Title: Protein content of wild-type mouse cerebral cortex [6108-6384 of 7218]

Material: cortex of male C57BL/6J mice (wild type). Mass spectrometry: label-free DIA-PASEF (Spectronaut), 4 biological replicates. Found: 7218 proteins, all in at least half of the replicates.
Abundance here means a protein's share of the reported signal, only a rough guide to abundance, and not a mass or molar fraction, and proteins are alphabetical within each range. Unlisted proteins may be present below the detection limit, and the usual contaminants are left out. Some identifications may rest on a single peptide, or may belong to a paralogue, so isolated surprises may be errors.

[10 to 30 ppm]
1500009L16Rik (Overexpressed in colon carcinoma 1 protein homolog) [P0C913]
5330417C22Rik (Isoform of A2AFS3, RIKEN cDNA 5330417C22 gene) [A0A0A0MQC6]
Abl1 (Tyrosine-protein kinase ABL1) [P00520]
Acad11 (Acyl-CoA dehydrogenase family member 11) [Q80XL6]
Acbd7 (Acyl-CoA-binding domain-containing protein 7) [Q9D258]
Acvr1b (Activin receptor type-1B) [Q61271]
Afap1 (Actin filament-associated protein 1) [Q80YS6]
Aga (N(4)-(beta-N-acetylglucosaminyl)-L-asparaginase) [Q64191]
Agbl4 (Cytosolic carboxypeptidase 6) [Q09LZ8]
Akap8l (A-kinase anchor protein 8-like) [Q9R0L7]
Ankrd50 (Ankyrin repeat domain 50) [F7BE84]
Arap2 (Isoform of Q8BZ05, Arf-GAP with Rho-GAP domain, ANK repeat and PH domain-containing protein 2) [E9QP44]
Arhgap33 (Rho GTPase-activating protein 33) [Q80YF9]
Arhgef6 (Rho guanine nucleotide exchange factor 6) [Q8K4I3]
Arih2 (E3 ubiquitin-protein ligase ARIH2) [Q9Z1K6]
Arl10 (ADP-ribosylation factor-like protein 10) [Q9QXJ4]
Ascc3 (Activating signal cointegrator 1 complex subunit 3) [E9PZJ8]
Asic2 (Acid-sensing ion channel 2) [Q925H0]
Atp11c (Phospholipid-transporting ATPase 11C) [Q9QZW0]
Baiap3 (BAI1-associated protein 3) [Q80TT2]
Bbs2 (BBSome complex member BBS2) [Q9CWF6]
Bicd2 (Protein bicaudal D homolog 2) [Q921C5]
Bin2 (Bridging integrator 2) [D3Z6Q9]
Brd3 (Bromodomain-containing protein 3) [Q8K2F0]
Cabp1 (Isoform of Q9JLK7, Calcium-binding protein 1) [D3Z1M4]
Capg (Isoform of P24452, Capping protein (Actin filament), gelsolin-like) [Q99LB4]
Caskin2 (Caskin-2) [Q8VHK1]
Cast (Calpastatin) [P51125]
Cavin2 (Caveolae-associated protein 2) [Q63918]
Cbln4 (Cerebellin-4) [Q8BME9]
Cdh5 (Cadherin-5) [P55284]
Cdk2ap1 (Cyclin-dependent kinase 2-associated protein 1) [O35207]
Cdk9 (Cyclin-dependent kinase 9) [Q99J95]
Cdkn2aip (CDKN2A-interacting protein) [Q8BI72]
Chchd2 (Coiled-coil-helix-coiled-coil-helix domain-containing protein 2) [Q9D1L0]
Chlsn (Cholesin) [Q9CXL3]
Chrm2 (Muscarinic acetylcholine receptor M2) [Q9ERZ4]
Chrm3 (Muscarinic acetylcholine receptor M3) [Q9ERZ3]
Chrna4 (Neuronal acetylcholine receptor subunit alpha-4) [O70174]
Clmn (Calmin) [Q8C5W0]
Cnnm3 (Metal transporter CNNM3) [Q32NY4]
Col18a1 (Collagen alpha-1(XVIII) chain) [P39061]
Col6a3 (Isoform of E9PWQ3, Collagen, type VI, alpha 3) [A0A087WS16]
Commd7 (COMM domain-containing protein 7) [Q8BG94]
Coq8b (Atypical kinase COQ8B, mitochondrial) [Q566J8]
Cox19 (Cytochrome c oxidase assembly protein COX19) [Q8K0C8]
Cr1l (Complement component receptor 1-like protein) [Q64735]
Creg2 (Protein CREG2) [Q8BGC9]
Csl (Citrate synthase) [Q80X68]
Cstpp1 (Centriolar satellite-associated tubulin polyglutamylase complex regulator 1) [Q8BHR8]
Ctss (Cathepsin S) [O70370]
Cutc (Copper homeostasis protein cutC homolog) [Q9D8X1]
Cyp20a1 (Cytochrome P450 20A1) [Q8BKE6]
Ddr1 (Epithelial discoidin domain-containing receptor 1) [Q03146]
Ddx19b (DEAD (Asp-Glu-Ala-Asp) box polypeptide 19b) [Q8BZY3]
Depdc5 (GATOR1 complex protein DEPDC5) [P61460]
Dhx16 (DEAH (Asp-Glu-Ala-His) box polypeptide 16) [G3X8X0]
Diablo (Diablo IAP-binding mitochondrial protein) [Q9JIQ3]
Dop1a (Protein DOP1A) [Q8BL99]
Dusp28 (Dual specificity phosphatase 28) [Q8BTR5]
E9Q3V6 (Isoform of P42208, Septin-2)
Ece2/Eef1akmt4-Ece2 (Endothelin-converting enzyme 2) [B2RQR8]
Echdc2 (Enoyl-CoA hydratase domain-containing protein 2, mitochondrial) [Q3TLP5]
Eepd1 (Endonuclease/exonuclease/phosphatase family domain-containing protein 1) [Q3TGW2]
Eif2s3y (Eukaryotic translation initiation factor 2 subunit 3, Y-linked) [Q9Z0N2]
Entpd5 (Ectonucleoside triphosphate diphosphohydrolase 5) [Q9WUZ9]
Entrep2 (Protein ENTREP2) [Q6A044]
Epha7 (Ephrin type-A receptor 7) [Q61772]
Erap1 (Endoplasmic reticulum aminopeptidase 1) [Q9EQH2]
Ergic2 (Endoplasmic reticulum-Golgi intermediate compartment protein 2) [Q9CR89]
Exosc3 (Exosome complex component RRP40) [Q7TQK4]
Exosc7 (Exosome complex exonuclease RRP42) [Q9D0M0]
Exph5 (Exophilin-5) [Q0VAV2]
Fam135b (Protein FAM135B) [Q9DAI6]
Fen1 (Flap endonuclease 1) [P39749]
Fuom (Fucose mutarotase) [Q8R2K1]
Gatad2b (Transcriptional repressor p66-beta) [Q8VHR5]
Gdap2 (Ganglioside-induced differentiation-associated protein 2) [Q9DBL2]
Gjc2 (Gap junction gamma-2 protein) [Q8BQU6]
Gm29609 (Predicted gene 29609) [Q3UU56]
Gm56451 (Predicted gene, 56451) [A0A338P6I9]
Gng5 (Guanine nucleotide-binding protein G(I)/G(S)/G(O) subunit gamma-5) [Q80SZ7]
Gnl3 (Guanine nucleotide-binding protein-like 3) [Q8CI11]
Gnl3l (Guanine nucleotide-binding protein-like 3-like protein) [Q6PGG6]
Golgb1 (Golgi autoantigen, golgin subfamily b, macrogolgin 1) [E9PVZ8]
Gprasp2 (G-protein coupled receptor-associated sorting protein 2) [Q8BUY8]
Gramd1a (Protein Aster-A) [Q8VEF1]
Greb1l (GREB1-like protein) [B9EJV3]
Grip1 (Glutamate receptor-interacting protein 1) [Q925T6]
Grn (Progranulin) [P28798]
Gskip (GSK3B-interacting protein) [Q8BGR8]
Gstm2 (Glutathione S-transferase Mu 2) [P15626]
Gtdc1 (tRNA-queuosine alpha-mannosyltransferase) [Q8BW56]
Gtpbp8 (GTP-binding protein 8) [Q9CY28]
Guf1 (Translation factor Guf1, mitochondrial) [Q8C3X4]
H2-Q10 (H-2 class I histocompatibility antigen, Q10 alpha chain) [P01898]
Hcls1 (Hematopoietic lineage cell-specific protein) [P49710]
Hddc3 (Guanosine-3',5'-bis(diphosphate) 3'-pyrophosphohydrolase MESH1) [Q9D114]
Heatr3 (HEAT repeat-containing protein 3) [Q8BQM4]
Herc2 (E3 ubiquitin-protein ligase HERC2) [Q4U2R1]
Hlcs (Biotin--protein ligase) [Q920N2]
Hook1 (Protein Hook homolog 1) [Q8BIL5]
Ift122 (Intraflagellar transport protein 122 homolog) [Q6NWV3]
Iftap (Intraflagellar transport-associated protein) [Q9CQI4]
Ikbkb (Inhibitor of nuclear factor kappa-B kinase subunit beta) [O88351]
Inpp5b (Type II inositol 1,4,5-trisphosphate 5-phosphatase) [Q8K337]
Inppl1 (Phosphatidylinositol 3,4,5-trisphosphate 5-phosphatase 2) [Q6P549]
Itgb2 (Integrin beta-2) [P11835]
Kank4 (KN motif and ankyrin repeat domain-containing protein 4) [Q6P9J5]
Khk (Isoform of P97328, Ketohexokinase) [A0A0J9YU79]
Kiaa0319l (Dyslexia-associated protein KIAA0319-like protein) [Q8K135]
Klc4 (Kinesin light chain 4) [Q9DBS5]
Klhdc10 (Kelch domain-containing protein 10) [Q6PAR0]
Klhdc8b (Kelch domain-containing protein 8B) [Q9D2D9]
Lancl3 (LanC-like protein 3) [Q8CD19]
Lingo2 (Leucine-rich repeat and immunoglobulin-like domain-containing nogo receptor-interacting protein 2) [Q3URE9]
Lipt2 (Octanoyl-[acyl-carrier-protein]:protein N-octanoyltransferase LIPT2, mitochondrial) [Q9D009]
Llgl2 (LLGL scribble cell polarity complex component 2) [Q3TJ91]
Map3k4 (Mitogen-activated protein kinase kinase kinase 4) [O08648]
Map3k7 (Mitogen-activated protein kinase kinase kinase 7) [Q62073]
Mblac1 (Metallo-beta-lactamase domain-containing protein 1) [Q8BWY4]
Mboat2 (Membrane-bound glycerophospholipid O-acyltransferase 2) [Q8R3I2]
Megf8 (Multiple epidermal growth factor-like domains protein 8) [P60882]
Mlkl (Mixed lineage kinase domain-like protein) [Q9D2Y4]
Mrpl14 (Large ribosomal subunit protein uL14m) [Q9D1I6]
Mrpl49 (Large ribosomal subunit protein mL49) [Q9CQ40]
Msh6 (DNA mismatch repair protein Msh6) [P54276]
Mtap (S-methyl-5'-thioadenosine phosphorylase) [Q9CQ65]
Mtcl2 (Microtubule cross-linking factor 2) [E1U8D0]
Mtg1 (Mitochondrial ribosome-associated GTPase 1) [Q8R2R6]
Mtrex (Exosome RNA helicase MTR4) [Q9CZU3]
Mtrfr (Mitochondrial translation release factor in rescue) [Q80VP5]
Mvd (Diphosphomevalonate decarboxylase) [Q99JF5]
Myo1e (Unconventional myosin-Ie) [E9Q634]
Myof (Myoferlin) [Q69ZN7]
Ncor2 (Isoform of Q9WU42, Nuclear receptor corepressor 2) [F8VQL9]
Ncstn (Nicastrin) [P57716]
Nek4 (Serine/threonine-protein kinase Nek4) [Q9Z1J2]
Nelfb (Negative elongation factor B) [Q8C4Y3]
Nemf (Ribosome quality control complex subunit NEMF) [Q8CCP0]
Nfx1 (Transcriptional repressor NF-X1) [B1AY10]
Npy1r (Neuropeptide Y receptor type 1) [Q04573]
Nrp1 (Neuropilin-1) [P97333]
Ntsr1 (Neurotensin receptor type 1) [O88319]
Nuak1 (NUAK family SNF1-like kinase 1) [Q641K5]
Nubp2 (Cytosolic Fe-S cluster assembly factor NUBP2) [Q9R061]
Os9 (Protein OS-9) [Q8K2C7]
Osbpl7 (Oxysterol-binding protein) [A2A716]
Panx2 (Pannexin-2) [Q6IMP4]
Pard3 (Partitioning defective 3 homolog) [Q99NH2]
Pcdh19 (Protocadherin-19) [Q80TF3]
Pcdhga12 (Protocadherin gamma A12) [Q91XY7]
Pdcl3 (Phosducin-like protein 3) [Q8BVF2]
Pdf (Peptide deformylase, mitochondrial) [S4R2K0]
Pet117 (Protein PET117 homolog, mitochondrial) [P0DJF2]
Phactr4 (Phosphatase and actin regulator 4) [Q501J7]
Pja1 (E3 ubiquitin-protein ligase Praja-1) [O55176]
Pknox1 (Homeobox protein PKNOX1) [O70477]
Plcd4 (1-phosphatidylinositol 4,5-bisphosphate phosphodiesterase delta-4) [Q8K3R3]
Pogz (Pogo transposable element with ZNF domain) [Q8BZH4]
Polr2i (DNA-directed RNA polymerase II subunit RPB9) [P60898]
Polr2j (DNA-directed RNA polymerase II subunit RPB11) [O08740]
Ppp4r2 (Serine/threonine-protein phosphatase 4 regulatory subunit 2) [Q0VGB7]
Prickle1 (Prickle-like protein 1) [Q3U5C7]
Prmt3 (Protein arginine N-methyltransferase 3) [Q922H1]
Prorsd1 (Prolyl-tRNA synthetase associated domain-containing protein 1) [Q9D820]
Prph (Isoform of P15331, Peripherin) [G5E846]
Prrc2a (Protein PRRC2A) [Q7TSC1]
Rai14 (Ankycorbin) [Q9EP71]
Rc3h2 (Roquin-2) [P0C090]
Rell2 (RELT-like protein 2) [Q8BRJ3]
Reln (Reelin) [Q60841]
Rgs3 (Regulator of G-protein signaling 3) [Q9DC04]
Rhbdd2 (Rhomboid domain-containing protein 2) [Q8VEK2]
Ric8b (Chaperone Ric-8B) [Q80XE1]
Rictor (Rapamycin-insensitive companion of mTOR) [Q6QI06]
Rngtt (mRNA-capping enzyme) [O55236]
Robo1 (Roundabout homolog 1) [O89026]
Rpa3 (Replication protein A 14 kDa subunit) [Q9CQ71]
Rspry1 (RING finger and SPRY domain-containing protein 1) [Q8BVR6]
Sdhaf1 (Succinate dehydrogenase assembly factor 1, mitochondrial) [Q3U276]
Selenos (Selenoprotein S) [Q9BCZ4]
Sema6a (Semaphorin-6A) [O35464]
Shpk (Sedoheptulokinase) [Q9D5J6]
Slain2 (SLAIN motif-containing protein 2) [Q8CI08]
Slc10a4 (Sodium/bile acid cotransporter 4) [Q3UEZ8]
Slc17a8 (Vesicular glutamate transporter 3) [Q8BFU8]
Slc31a1 (High affinity copper uptake protein 1) [Q8K211]
Slc35g2 (Solute carrier family 35 member G2) [D3YVE8]
Slitrk2 (SLIT and NTRK-like protein 2) [Q810C0]
Smc6 (Structural maintenance of chromosomes protein 6) [Q924W5]
Smyd3 (Histone-lysine N-methyltransferase SMYD3) [Q9CWR2]
Sntb1 (Beta-1-syntrophin) [Q99L88]
Snx14 (Sorting nexin-14) [Q8BHY8]
Snx16 (Sorting nexin-16) [Q8C080]
Sod3 (Extracellular superoxide dismutase [Cu-Zn]) [O09164]
Sox10 (Transcription factor SOX-10) [Q04888]
Spred3 (Sprouty-related, EVH1 domain-containing protein 3) [Q6P6N5]
Srek1 (Splicing regulatory glutamine/lysine-rich protein 1) [Q8BZX4]
Srpk1 (SRSF protein kinase 1) [O70551]
Ssbp3 (Single-stranded DNA-binding protein 3) [Q9D032]
St6galnac5 (Alpha-N-acetylgalactosaminide alpha-2,6-sialyltransferase 5) [Q9QYJ1]
St8sia3 (Alpha-N-acetylneuraminate alpha-2,8-sialyltransferase ST8SIA3) [Q64689]
Stk16 (Serine/threonine-protein kinase 16) [O88697]
Syt10 (Synaptotagmin-10) [Q9R0N4]
Syt9 (Synaptotagmin-9) [Q9R0N9]
Tacc2 (Isoform of Q9JJG0, Transforming acidic coiled-coil-containing protein 2) [E9Q8T1]
Tada3 (Transcriptional adapter 3) [Q8R0L9]
Taf15 (TAF15 RNA polymerase II, TATA box binding protein (TBP)-associated factor) [Q8BQ46]
Tax1bp3 (Tax1-binding protein 3) [Q9DBG9]
Tbc1d19 (TBC1 domain family, member 19) [Q8VDV7]
Tbcc (Isoform of Q8VCN9, Tubulin-specific Chaperone C) [A0A0R4J0M1]
TCAIM (T-cell activation inhibitor, mitochondrial) [Q66JZ4]
Tdrd3 (Tudor domain-containing protein 3) [Q91W18]
Tgoln1 (Trans-Golgi network integral membrane protein 1) [Q62313]
Tmem132e (Transmembrane protein 132E) [Q6IEE6]
Tmem178a (Transmembrane protein 178A) [Q9CZ16]
Tmem237 (Transmembrane protein 237) [Q3V0J1]
Tmem266 (Transmembrane protein 266) [Q8BZB3]
Tram1 (Translocating chain-associated membrane protein 1) [Q91V04]
Trhde (Thyrotropin-releasing hormone-degrading ectoenzyme) [Q8K093]
Trim33 (E3 ubiquitin-protein ligase TRIM33) [Q99PP7]
Ttc5 (Tetratricopeptide repeat protein 5) [Q99LG4]
Unc5b (Netrin receptor UNC5B) [Q8K1S3]
Unc79 (Protein unc-79 homolog) [Q0KK59]
Vrk3 (Serine/threonine-protein kinase VRK3) [Q8K3G5]
Vtn (Vitronectin) [P29788]
Wdr11 (WD repeat-containing protein 11) [Q8K1X1]
Wwc2 (Protein WWC2) [Q6NXJ0]
Xdh (Xanthine dehydrogenase/oxidase) [Q00519]
Xpnpep3 (Xaa-Pro aminopeptidase 3) [B7ZMP1]
Xrcc6 (X-ray repair cross-complementing protein 6) [P23475]
Ythdc1 (YTH domain-containing protein 1) [E9Q5K9]
Zc3h14 (Zinc finger CCCH domain-containing protein 14) [Q8BJ05]
Zeb2 (Zinc finger E-box-binding homeobox 2) [Q9R0G7]
Znf22 (Zinc finger protein 22) [Q9ERU3]
Zng1 (Zinc-regulated GTPase metalloprotein activator 1) [Q8VEH6]
Zzef1 (Isoform of Q5SSH7, Zinc finger ZZ-type and EF-hand domain-containing protein 1) [A0A140LJ04]

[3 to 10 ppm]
Akap8 (A-kinase anchor protein 8) [Q9DBR0]
Akap9 (A-kinase anchor protein 9) [Q70FJ1]
Alkbh7 (Alpha-ketoglutarate-dependent dioxygenase alkB homolog 7, mitochondrial) [Q9D6Z0]
Ankib1 (Ankyrin repeat and IBR domain-containing protein 1) [Q6ZPS6]
Ap4e1 (AP-4 complex subunit epsilon-1) [Q80V94]
Arel1 (Apoptosis-resistant E3 ubiquitin protein ligase 1) [Q8CHG5]
Bcl11b (B-cell lymphoma/leukemia 11B) [Q99PV8]
Brap (BRCA1-associated protein) [Q99MP8]
Cetn3 (Centrin-3) [O35648]
Fbxo44 (Isoform of Q8BK26, F-box only protein 44) [A2A7H5]
Fggy (FGGY carbohydrate kinase domain-containing protein) [A2AJL3]
Frmpd4 (FERM and PDZ domain-containing protein 4) [A2AFR3]
Gstm6 (Glutathione S-transferase Mu 6) [O35660]
Gtf2e2 (General transcription factor IIE subunit 2) [Q9D902]
Insr (Insulin receptor) [P15208]
Ints9 (Integrator complex subunit 9) [Q8K114]
Jph1 (Junctophilin-1) [Q9ET80]
Keap1 (Kelch-like ECH-associated protein 1) [Q9Z2X8]
Klhl11 (Kelch-like protein 11) [Q8CE33]
Lpar1 (Lysophosphatidic acid receptor 1) [P61793]
Map3k13 (Mitogen-activated protein kinase kinase kinase 13) [Q1HKZ5]
Map4k5 (Mitogen-activated protein kinase kinase kinase kinase 5) [Q8BPM2]
Med24 (Mediator of RNA polymerase II transcription subunit 24) [Q99K74]
Nfkb1 (Nuclear factor NF-kappa-B p105 subunit) [P25799]
Nkiras2 (NF-kappa-B inhibitor-interacting Ras-like protein 2) [Q9CR56]
Plekho2 (Pleckstrin homology domain-containing family O member 2) [Q8K124]
Pltp (Phospholipid transfer protein) [P55065]
Prelp (Prolargin) [Q9JK53]
Pus7 (Pseudouridylate synthase 7 homolog) [Q91VU7]
Smad1 (Mothers against decapentaplegic homolog 1) [P70340]
Srsf9 (Serine/arginine-rich splicing factor 9) [Q9D0B0]
Tbpl1 (TATA box-binding protein-like 1) [P62340]
Tmem69 (Transmembrane protein 69) [Q3KQJ0]
Tnk2 (Activated CDC42 kinase 1) [O54967]
Trmt1 (tRNA (guanine(26)-N(2))-dimethyltransferase) [Q3TX08]
Unk (RING finger protein unkempt homolog) [Q8BL48]
Xab2 (Pre-mRNA-splicing factor SYF1) [Q9DCD2]
Xxylt1 (Xyloside xylosyltransferase 1) [Q3U4G3]
Zfyve9 (Zinc finger FYVE domain-containing protein) [A2A8R0]